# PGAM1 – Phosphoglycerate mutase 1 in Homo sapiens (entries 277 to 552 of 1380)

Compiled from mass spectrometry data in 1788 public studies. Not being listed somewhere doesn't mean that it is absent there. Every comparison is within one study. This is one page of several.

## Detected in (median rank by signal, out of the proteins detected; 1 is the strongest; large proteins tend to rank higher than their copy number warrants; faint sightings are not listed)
* pancreatic neuroendocrine neoplasm — no. 140 of 7000 (1 study)
* white matter — no. 76 of 2000 (6 studies, 67 to 110)
* coronary artery smooth muscle cells — no. 100 of 3600 (2 studies, 94 to 110)
* RD cells — no. 150 of 7700 (2 studies, 100 to 200)
* HGEK-16 gingival keratinocytes (Homo sapiens with Aggregatibacter actinomycetemcomitans) — no. 99 of 3300 (1 study)
* CD8+ T cells — no. 84 of 2400 (4 studies, 23 to 160)
* BeWo b30 cells — no. 110 of 4000 (1 study)
* ML-2 cells — no. 130 of 5800 (1 study)
* neural retina — no. 49 of 810 (1 study)
* MelJuSo cells — no. 120 of 5000 (2 studies, 110 to 130)
* EOL-1 cells — no. 130 of 5900 (1 study)
* CD8+ CAR-T cells — no. 140 of 6400 (1 study)
* premotor cortex — no. 100 of 3700 (1 study)
* brainstem organoids — no. 95 of 3000 (1 study)
* SK-N-SH cells (Homo sapiens with Severe acute respiratory syndrome coronavirus 2) — no. 120 of 4600 (1 study)
* monocyte-derived macrophages — no. 100 of 3400 (11 studies, middle half 48 to 220)
* DU145 cells — no. 140 of 6200 (2 studies, 46 to 230)
* pancreatic ductal adenocarcinoma cells — no. 66 of 1400 (1 study)
* circulating osteoprogenitor cells — no. 93 of 2900 (1 study)
* cytotrophoblast progenitor cells — no. 94 of 2900 (1 study)
* BxPC-3 cells — no. 93 of 2800 (4 studies, 81 to 140)
* THP-1 macrophages — no. 110 of 4000 (10 studies, middle half 74 to 180)
* oral squamous cell carcinoma — no. 120 of 4600 (1 study)
* LX-2 cells — no. 150 of 7300 (2 studies, 62 to 240)
* testicular peritubular cells — no. 88 of 2600 (2 studies, 57 to 120)
* urothelial cells (Homo sapiens with BK polyomavirus) — no. 150 of 7500 (1 study)
* C-28/I2 cells — no. 110 of 3800 (1 study)
* pancreatic stellate cells — no. 90 of 2600 (2 studies, 41 to 140)
* MRC-5 cells — no. 120 of 4700 (2 studies)
* 3D intestinal model — no. 58 of 1100 (1 study)
* NCI-H1568 cells — no. 150 of 7200 (1 study)
* urothelial cells — no. 150 of 7500 (1 study)
* ME-1 cells — no. 140 of 5800 (1 study)
* MDA-MB-415 cells — no. 110 of 4000 (1 study)
* mobilized peripheral blood CD34+ cells — no. 160 of 8300 (1 study)
* Caco-2 cells — no. 120 of 4500 (7 studies, 31 to 550)
* HGEK-16 gingival keratinocytes (Homo sapiens with Aggregatibacter aphrophilus) — no. 100 of 3300 (1 study)
* liver metastasis — no. 150 of 7000 (1 study)
* HepG2 cells — no. 140 of 5700 (22 studies, middle half 100 to 200)
* HFF-1 cells — no. 120 of 4700 (4 studies, 44 to 190)
* H1688 cells — no. 85 of 2200 (1 study)
* iPSC-derived cortical neurons — no. 140 of 5500 (2 studies, 95 to 180)
* stratum corneum — no. 110 of 3500 (1 study)
* DKFZ-BT66 cells — no. 140 of 5700 (1 study)
* glioblastoma tumor — no. 100 of 3100 (1 study)
* HGEK-16 gingival keratinocytes (Homo sapiens with Aggregatibacter aphrophilus with Aggregatibacter actinomycetemcomitans) — no. 110 of 3300 (1 study)
* MCF10A cells — no. 120 of 4500 (10 studies, middle half 84 to 210)
* gingival fibroblasts (Homo sapiens with Human alphaherpesvirus 1) — no. 130 of 5200 (1 study)
* iPSC-derived astrocytes (Homo sapiens with JC polyomavirus) — no. 160 of 7600 (1 study)
* SeAx cells — no. 110 of 3500 (1 study)
* jejunal enteroids — no. 150 of 6700 (1 study)
* KG-1 cells — no. 140 of 6000 (1 study)
* Hs68 cells — no. 63 of 1200 (1 study)
* trophectoderm stem cells — no. 100 of 3000 (1 study)
* MOLT-4 cells — no. 140 of 5600 (2 studies, 130 to 150)
* HT-29 cells — no. 160 of 7100 (6 studies, 54 to 600)
* BE(2)-C cells — no. 140 of 5400 (2 studies, 130 to 140)
* dermal fibroblasts — no. 140 of 5300 (10 studies, middle half 74 to 160)
* SW1463 cells — no. 170 of 8600 (1 study)
* parietal cortex — no. 110 of 3700 (1 study)
* SiHa cells (Homo sapiens with Human papillomavirus type 16) — no. 120 of 3900 (1 study)
* MRC-5 cells (Homo sapiens with Simian adenovirus Y25 with Severe acute respiratory syndrome coronavirus 2) — no. 140 of 5900 (1 study)
* epidermis of skin equivalent — no. 110 of 3700 (1 study)
* induced pluripotent stem cells — no. 160 of 7000 (20 studies, middle half 88 to 250)
* blastocyst — no. 140 of 5800 (1 study)
* H4 cells — no. 140 of 5100 (1 study)
* A2780 cells — no. 160 of 7300 (3 studies, 78 to 260)
* brain microvascular endothelial cells — no. 130 of 4900 (5 studies, 98 to 170)
* endometrium — no. 120 of 4000 (1 study)
* A549 cells (Homo sapiens with Influenza A virus) — no. 160 of 7100 (4 studies, 97 to 650)
* iPSC-derived cardiac cells — no. 160 of 6800 (1 study)
* mesangial cells — no. 160 of 6800 (1 study)
* Ewing sarcoma xenograft tumors (Homo sapiens with Mus musculus) — no. 140 of 5600 (1 study)
* MCF7 cells — no. 130 of 4200 (35 studies, middle half 100 to 210)
* AsPC-1 cells — no. 120 of 4000 (3 studies, 79 to 150)
* HFF-1 cells (Homo sapiens with Human betaherpesvirus 5) — no. 140 of 5100 (1 study)
* adrenal gland — no. 160 of 6300 (3 studies, 55 to 330)
* SW48 cells — no. 110 of 3400 (1 study)
* pancreatic cancer cells — no. 160 of 6300 (3 studies, 100 to 290)
* SUM159PT cells — no. 150 of 5600 (6 studies, 91 to 500)
* induced neurons — no. 150 of 5900 (5 studies, 30 to 270)
* NCI-H660 cells — no. 190 of 9500 (1 study)
* bone marrow plasma cells — no. 120 of 3900 (1 study)
* JeKo-1 cells — no. 150 of 5500 (1 study)
* gingival crevicular fluid (Homo sapiens with microbial community) — no. 98 of 2500 (1 study)
* HCT116 cells — no. 150 of 5600 (30 studies, middle half 100 to 180)
* QBI-293 cells — no. 170 of 7000 (1 study)
* embryonic stem cells — no. 170 of 7100 (6 studies, 62 to 300)
* alveolar type 2 epithelial cells — no. 100 of 2600 (1 study)
* PL45 cells — no. 100 of 2500 (1 study)
* kidney organoids — no. 120 of 3800 (2 studies, 87 to 160)
* RKO cells — no. 150 of 5600 (8 studies, middle half 94 to 400)
* LM2 cells — no. 170 of 7400 (1 study)
* urinary bladder — no. 110 of 3100 (2 studies, 84 to 140)
* A549 cells — no. 160 of 6200 (33 studies, middle half 130 to 280)
* H1975 cells — no. 110 of 3000 (1 study)
* Ewing sarcoma cells — no. 180 of 7300 (1 study)
* NCI-H929 cells — no. 190 of 8500 (1 study)
* WaGa cells (Homo sapiens with Merkel cell polyomavirus) — no. 130 of 4200 (1 study)
* LS174T cells — no. 140 of 4700 (2 studies)
* T24 cells — no. 140 of 4400 (4 studies, 79 to 220)
* WM-266-4 cells — no. 100 of 2500 (1 study)
* U937 cells — no. 150 of 5400 (6 studies, 31 to 490)
* MDA-MB-231-LM2 cells — no. 160 of 5600 (1 study)
* A549 cells (Homo sapiens with Simian adenovirus Y25 with Severe acute respiratory syndrome coronavirus 2) — no. 170 of 6400 (1 study)
* MDA-MB-436 cells — no. 85 of 1600 (1 study)
* femoral artery — no. 130 of 3600 (1 study)
* neural stem cells — no. 190 of 8400 (2 studies, 180 to 200)
* iPSC-derived macrophages — no. 140 of 4500 (4 studies, 51 to 360)
* KM12 cells — no. 160 of 5500 (2 studies, 140 to 170)
* UM-UC-3 cells — no. 140 of 4100 (2 studies, 120 to 150)
* adrenal medulla — no. 100 of 2400 (1 study)
* CHLA-266 cells — no. 110 of 2700 (1 study)
* epiretinal membrane — no. 73 of 1200 (1 study)
* SW480 and SW620 cells — no. 130 of 3700 (1 study)
* choroid plexus organoids — no. 170 of 6300 (1 study)
* PSN1 cells — no. 200 of 8900 (1 study)
* mesenchymal stem cells — no. 150 of 4800 (4 studies, 68 to 990)
* dermal microvascular endothelial cells — no. 180 of 6700 (2 studies)
* substantia nigra — no. 120 of 3200 (4 studies, 97 to 170)
* renal proximal tubular epithelial cells — no. 190 of 7500 (1 study)
* renal proximal tubular epithelial cells (Homo sapiens with BK polyomavirus) — no. 190 of 7500 (1 study)
* HPAF-II cells — no. 140 of 3800 (2 studies, 83 to 190)
* melanoma tumor — no. 110 of 2700 (1 study)
* thymus — no. 120 of 3100 (1 study)
* SK-N-BE(2) cells — no. 180 of 6600 (2 studies, 150 to 200)
* HGEK-16 gingival keratinocytes — no. 120 of 3100 (1 study)
* LN-229 cells — no. 120 of 2900 (1 study)
* MKN cells — no. 100 of 2200 (1 study)
* CHME3 cells — no. 140 of 3800 (1 study)
* NCI-H1975 cells — no. 170 of 5500 (2 studies, 130 to 200)
* SK-MEL-28 cells — no. 190 of 7000 (2 studies, 180 to 190)
* DKFZ-BT40 cells — no. 170 of 5600 (1 study)
* SKOV3-IP1 cells — no. 180 of 6300 (1 study)
* Ishikawa cells — no. 170 of 5400 (2 studies, 28 to 300)
* cartilage — no. 57 of 620 (1 study)
* esophageal epithelium — no. 110 of 2500 (1 study)
* LPS141 cells — no. 190 of 6600 (1 study)
* NB1 cells — no. 210 of 8300 (2 studies, 81 to 340)
* Merkel cell carcinoma xenograft tumor (Homo sapiens with Mus musculus) — no. 240 of 11000 (1 study)
* pluripotent stem cell-derived neurons — no. 150 of 4100 (1 study)
* NCI-H838 cells — no. 130 of 3100 (1 study)
* aortic endothelial cells — no. 180 of 6100 (2 studies, 120 to 240)
* olfactory neuroepithelial cells — no. 120 of 2900 (1 study)
* A673 cells — no. 180 of 5900 (2 studies, 170 to 190)
* pancreatic β-like cell spheroids — no. 110 of 2400 (1 study)
* bladder cancer cell lines — no. 160 of 4900 (1 study)
* bone marrow stromal stem cells — no. 140 of 3700 (1 study)
* bone marrow leukemic blasts — no. 110 of 2200 (1 study)
* menstrual blood-derived mesenchymal stem cells — no. 84 of 1300 (1 study)
* RD cells (Homo sapiens with Enterovirus A71) — no. 120 of 2600 (1 study)
* HCCLM3 cells — no. 180 of 5800 (1 study)
* HaCaT cells — no. 120 of 2500 (9 studies, middle half 89 to 190)
* AGS cells — no. 170 of 5300 (3 studies, 120 to 190)
* tumor — no. 190 of 6200 (1 study)
* HCC827 cells — no. 160 of 4500 (2 studies, 77 to 240)
* U2OS cells — no. 170 of 5400 (17 studies, middle half 100 to 250)
* BLM cells — no. 210 of 7700 (1 study)
* LNCaP-abl cells — no. 100 of 1900 (1 study)
* HEK293T cells (Homo sapiens with Human immunodeficiency virus 2) — no. 68 of 820 (1 study)
* HFFF-TERT fibroblasts (Homo sapiens with Vaccinia virus) — no. 200 of 6900 (2 studies, 180 to 220)
* ACH-3P cells — no. 120 of 2600 (1 study)
* iPSC-derived dopaminergic neurons — no. 220 of 8800 (1 study)
* adipose tissue mast cells — no. 130 of 3000 (1 study)
* colon submucosa/wall — no. 130 of 3000 (1 study)
* HFFF-TERT fibroblasts — no. 200 of 6900 (2 studies)
* LS180 cells — no. 250 of 11000 (1 study)
* Huh1 cells — no. 190 of 5900 (2 studies, 81 to 290)
* kidney cortex — no. 170 of 4600 (2 studies, 160 to 180)
* HEL92.1.7 cells — no. 190 of 5800 (1 study)
* low-density neutrophils — no. 140 of 3200 (1 study)
* SCaBER cells — no. 180 of 5400 (1 study)
* U1 cells (Homo sapiens with Human immunodeficiency virus 1) — no. 200 of 6400 (1 study)
* OE33 cells — no. 170 of 4600 (2 studies, 120 to 210)
* HUVEC — no. 190 of 6000 (7 studies, 63 to 330)
* ERα-CALUX cells — no. 170 of 4700 (1 study)
* infrarenal aorta — no. 120 of 2300 (1 study)
* liver sinusoidal endothelial cells — no. 200 of 6800 (1 study)
* RS4;11 cells — no. 190 of 5800 (1 study)
* IMR-32 cells — no. 140 of 3200 (1 study)
* internal thoracic artery endothelial cells — no. 140 of 3000 (1 study)
* SK-MEL-2 cells — no. 200 of 6600 (1 study)
* epidermis — no. 110 of 1900 (3 studies, 84 to 340)
* OVCAR-3 cells — no. 220 of 7300 (3 studies, 180 to 1000)
* HPNE cells — no. 130 of 2600 (2 studies, 120 to 140)
* foreskin fibroblasts — no. 140 of 3000 (3 studies, 87 to 320)
* SW480 cells — no. 210 of 6900 (7 studies, 97 to 960)
* HEL cells — no. 190 of 5500 (1 study)
* tumor pericytes — no. 190 of 5600 (1 study)
* neural stem cell spheroids — no. 130 of 2600 (1 study)
* colon cancer cells — no. 200 of 6100 (1 study)
* gastric cancer cell lines — no. 220 of 7500 (1 study)
* SH-SY5Y cells — no. 220 of 7100 (15 studies, middle half 130 to 400)
* HL-60 cells — no. 180 of 4600 (6 studies, 43 to 220)
* A431 cells — no. 230 of 7900 (3 studies, 29 to 520)
* pancreatic duct-like organoids — no. 190 of 5200 (2 studies, 120 to 260)
* brown adipocytes — no. 140 of 3100 (1 study)
* umbilical cord blood — no. 120 of 2200 (1 study)
* peripheral blood leukocytes — no. 170 of 4100 (1 study)
* limbal epithelial stem cells — no. 170 of 4100 (1 study)
* HSMM-C3 cells — no. 170 of 4100 (1 study)
* double-positive cells — no. 200 of 5800 (1 study)
* fibroblasts (Homo sapiens with human cytomegalovirus) — no. 220 of 6600 (1 study)
* iPS cells — no. 150 of 3400 (5 studies, 120 to 280)
* synovial fibroblasts — no. 120 of 2200 (3 studies, 72 to 130)
* frontal lobe — no. 140 of 3000 (1 study)
* colon mucosa — no. 160 of 3700 (4 studies, 120 to 600)
* tear fluid — no. 130 of 2400 (7 studies, 120 to 180)
* tear fluid and conjunctival cells — no. 89 of 1100 (1 study)
* low-grade serous ovarian carcinoma cell lines — no. 200 of 5500 (1 study)
* NUGC cells — no. 130 of 2200 (1 study)
* HEK293A cells — no. 180 of 4400 (1 study)
* hepatocyte-like cells — no. 160 of 3300 (1 study)
* high-grade glioma — no. 160 of 3500 (2 studies, 59 to 260)
* neuroblastoma cells — no. 130 of 2300 (2 studies, 9 to 250)
* medulloblastoma — no. 240 of 7700 (2 studies, 220 to 260)
* SUIT-2.028 cells — no. 120 of 1700 (1 study)
* macrophages — no. 170 of 3600 (2 studies, 94 to 240)
* RERF-LC-KJ cells — no. 160 of 3300 (1 study)
* Huh7 cells (Homo sapiens with SARS coronavirus) — no. 220 of 6500 (1 study)
* Kasumi-1 cells — no. 190 of 4500 (3 studies, 81 to 480)
* SK-N-BE(2) cells (Homo sapiens with Human alphaherpesvirus 3) — no. 210 of 5600 (1 study)
* naive B cells — no. 160 of 3300 (2 studies, 110 to 210)
* amygdala — no. 120 of 1700 (1 study)
* cultured adipocytes — no. 220 of 6000 (1 study)
* A549-hACE2 cells — no. 230 of 6700 (1 study)
* upper respiratory tract swabs (Homo sapiens with Severe acute respiratory syndrome coronavirus 2) — no. 99 of 1200 (1 study)
* A-498 cells — no. 240 of 7400 (1 study)
* brain parenchyma — no. 68 of 570 (1 study)
* tumor-associated macrophages — no. 200 of 4700 (2 studies, 100 to 280)
* A549-hACE2 cells (Homo sapiens with Severe acute respiratory syndrome coronavirus 2) — no. 240 of 6700 (1 study)
* SW620 cells — no. 200 of 5000 (6 studies, 80 to 370)
* prostate — no. 140 of 2500 (5 studies, 64 to 850)
* CD4+ T cells — no. 150 of 2700 (5 studies, 56 to 960)
* peripheral blood mononuclear cells — no. 220 of 5900 (5 studies, 88 to 770)
* 1321N1 cells — no. 300 of 11000 (1 study)
* SK-N-SH cells (Homo sapiens with West Nile virus) — no. 160 of 3200 (1 study)
* UT-7 cells — no. 220 of 5900 (1 study)
* 293T cells — no. 210 of 5400 (2 studies, 100 to 320)
* SK-MEL-147 cells — no. 260 of 8000 (1 study)
* Capan-2 cells — no. 180 of 3700 (2 studies, 92 to 260)
* skin mast cells — no. 160 of 2900 (1 study)
* tonsil — no. 140 of 2200 (1 study)
* EBC-1 cells — no. 210 of 5000 (2 studies, 82 to 330)
* LUHMES cells — no. 200 of 4700 (2 studies, 83 to 320)
* 451Lu cells — no. 190 of 4000 (1 study)
* kidney tubulointerstitium — no. 240 of 6800 (1 study)
* OKF6/TERT1 cells — no. 190 of 4100 (1 study)
* embryoid bodies — no. 250 of 7200 (1 study)
* Expi293F cells — no. 170 of 3400 (1 study)
* rectal cancer — no. 190 of 4000 (1 study)
* cortical organoids — no. 210 of 4800 (5 studies, 66 to 250)
* SK-N-SH cells (Homo sapiens with Japanese encephalitis virus) — no. 170 of 3200 (1 study)
* KKU-100 cells — no. 34 of 130 (1 study)
* medulloblastoma tumor — no. 280 of 8300 (1 study)
* UPMD2 cells — no. 170 of 3200 (1 study)
* bone marrow — no. 190 of 3800 (2 studies, 59 to 320)
* HCT-15 cells — no. 230 of 5900 (2 studies, 180 to 280)
* iPSC-derived neural stem cells (Homo sapiens with Dengue virus) — no. 120 of 1500 (1 study)
* midbrain organoids — no. 200 of 4400 (2 studies, 180 to 220)
* primary hepatocytes — no. 210 of 4900 (3 studies, 100 to 220)
* adipose-derived stem cells — no. 170 of 3100 (1 study)
* astrocytes — no. 190 of 4000 (3 studies, 85 to 310)
* meningioma — no. 100 of 1100 (3 studies, 29 to 170)
* skeletal muscle organoids — no. 93 of 920 (1 study)
* neuroepithelial stem cells — no. 180 of 3200 (1 study)
* astrocytes (Homo sapiens with Severe acute respiratory syndrome coronavirus 2) — no. 230 of 5600 (1 study)
* breast cell lines — no. 150 of 2300 (1 study)
* THP-1 macrophages (Homo sapiens with Vaccinia virus) — no. 260 of 7200 (1 study)
* SK-OV-3 cells — no. 210 of 4400 (4 studies, 170 to 520)
* colon — no. 210 of 4300 (9 studies, middle half 150 to 300)
* prefrontal cortex — no. 130 of 1600 (3 studies, 27 to 150)
* coronary artery endothelial cells — no. 200 of 3900 (4 studies, 39 to 660)
* osteosarcoma cells — no. 260 of 7100 (1 study)
* MKL-1 cells (Homo sapiens with Merkel cell polyomavirus) — no. 200 of 3900 (1 study)
* motor cortex — no. 170 of 3000 (1 study)